Schizosaccharomyces pombe Small ribosomal subunit protein uS2B (rps002)

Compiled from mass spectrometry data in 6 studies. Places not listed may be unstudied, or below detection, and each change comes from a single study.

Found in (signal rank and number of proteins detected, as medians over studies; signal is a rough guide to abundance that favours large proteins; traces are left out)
  cultured cells  rank 63 of 1800 (4 studies, 47 to 120)

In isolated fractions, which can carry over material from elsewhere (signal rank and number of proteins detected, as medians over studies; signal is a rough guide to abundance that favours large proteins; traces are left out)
  cultured cells, culture medium  rank 570 of 2800 (1 study)

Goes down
  Schizosaccharomyces pombe whole-cell lysates; phosphate-free medium for 4 h vs before starvation: 1.4x
  Schizosaccharomyces pombe whole-cell lysates; phosphate-free medium for 8 h vs before starvation: 2x
  Schizosaccharomyces pombe whole-cell lysates; phosphate-free medium for 12 h vs before starvation: 2.6x
  Schizosaccharomyces pombe whole-cell lysates; phosphate-free medium for 24 h vs before starvation: 3.5x